# BP3577 ABC transporter ATP-binding protein in Bordetella pertussis

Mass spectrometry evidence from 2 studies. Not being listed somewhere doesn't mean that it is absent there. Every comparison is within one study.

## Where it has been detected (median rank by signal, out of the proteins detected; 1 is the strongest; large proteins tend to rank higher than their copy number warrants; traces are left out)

  cultured cells: rank 1100 of 2300 (1 study)

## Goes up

  Bordetella pertussis Tohama I cultured in Steiner-Scholte medium; hfq deletion vs wild type, both in iron-replete medium: 4.1× (n=4)
  Bordetella pertussis Tohama I cultured in Steiner-Scholte medium; hfq deletion vs wild type, both in iron-depleted medium: 13× (n=4)
  Bordetella pertussis Tohama I cells grown in Stainer-Scholte medium; RisR (BP3222) deletion vs wild type, both under virulent non-modulating conditions: 1.7× (n=5)

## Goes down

  Bordetella pertussis Tohama I cultured in Steiner-Scholte medium; iron-depleted vs iron-replete medium, wild type: 2.5× (n=4)